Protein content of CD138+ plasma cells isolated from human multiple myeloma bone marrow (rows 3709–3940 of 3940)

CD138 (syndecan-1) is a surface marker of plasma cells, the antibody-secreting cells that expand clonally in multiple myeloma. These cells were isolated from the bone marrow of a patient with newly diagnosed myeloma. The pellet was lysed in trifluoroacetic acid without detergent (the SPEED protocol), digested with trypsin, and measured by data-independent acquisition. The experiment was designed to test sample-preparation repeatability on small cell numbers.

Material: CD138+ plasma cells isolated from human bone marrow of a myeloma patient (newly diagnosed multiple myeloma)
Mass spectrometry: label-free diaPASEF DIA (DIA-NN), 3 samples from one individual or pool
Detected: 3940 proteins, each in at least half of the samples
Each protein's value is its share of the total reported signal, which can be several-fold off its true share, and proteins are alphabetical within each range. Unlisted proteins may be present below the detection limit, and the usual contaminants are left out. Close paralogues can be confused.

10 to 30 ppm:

ABCB6
ACAD10
ACTN1
ACTR8
AFG2B
ANGEL2
ANK1
ARMC8
ASS1
B4GALT7
BACH1
BCR
BTD
C12orf57
C2CD2L
CAND2
CARNMT1
CCM2
CD1D
CDC40
CDKN2A
CEP350
CLASP1
CWC22
CYFIP1
DDX28
DHX8
DLG1
DOCK10
DPH2
EPC1
EPDR1
EXD2
FASTKD2
FBXO4
FGB
GNG12
GRK2
HGH1
HLA-DRB1
HSF1
IPO11
ITGB3
KDM2A
KIF3A
LAGE3
LRRC57
LRSAM1
LSM14B
MARK3
MCM5
MOCS2
MVB12A
MYD88
NCBP2AS2
NDUFB11
NELFE
NFATC2
NFYC
NISCH
NMNAT3
NOL6
NQO2
NSL1
NSMCE3
NT5C
NTAN1
NUBP2
NUDT4
PARP14
PARP9
PAXBP1
PGGHG
PI4K2B
PI4KB
PRKRIP1
PRMT3
PYCARD
RABGAP1L
RASSF5
RFC2
RNF31
RNGTT
ROCK2
SCRN3
SERPINB13
SFN
SHMT1
SLU7
SMAD5
SPATS2L
SRPK2
THAP11
TMEM11
TP53I3
TWF2
TYSND1
UBE2E1
UBR3
UBR7
UPF3B
USP10
USP48
WASH4P
ZNF17

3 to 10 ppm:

A2M
ABCC10
ACSS2
AHSG
ALKBH7
ARFRP1
ASCC2
ASH2L
BCCIP
BORCS5
CARD8
CDA
CNNM4
COPZ2
COQ7
CPQ
CRADD
CRYM
CST3
CTSV
DNAJC21
DNAJC30
DRAP1
DST
DUS1L
EML3
ERCC4
EXOC8
EXOSC2
FAM210B
FBXO3
FGD3
FHIP2A
FMR1
GPNMB
GPR108
GSTM4
GTF3C5
HAL
HOOK3
IL36G
INTS6
ITGA2B
JMJD6
KLHL14
KLK10
LAMTOR5
LENG1
LGALS7
LTN1
LY96
MAGED2
MALSU1
MAP3K7
MAX
MDN1
MIPEP
MMS19
MOB4
MOCS3
MYO1B
NCOR1
NCOR2
NDC1
NEU1
NEU2
NIBAN1
NT5C2
P2RX4
PCYT2
PDCL3
PHF8
PHKB
PI4K2A
PRKAB1
PRRC2B
QKI
QRSL1
RABGEF1
RALGPS2
RANBP6
RAP2B
RBBP5
RFC5
RFXAP
RGP1
RREB1
S100P
SAMD4B
SAMD9
SCGB2A2
SECISBP2
SEPTIN1
SETD7
SIGLEC1
SLC12A6
SLC39A11
SLPI
SMPD3
SOS1
SPEN
STEEP1
SYNRG
TAB1
TAMM41
TBC1D5
TPK1
TRMT61A
TTC17
TTI2
TUBGCP4
USP34
USP8
VPS13A
VPS26B
VWA5A
WDR6
XPA
XPNPEP3
ZKSCAN8
ZMYM3

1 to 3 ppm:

BPTF
CDK13
EPPK1
PSMG1
PUM1
TOM1L2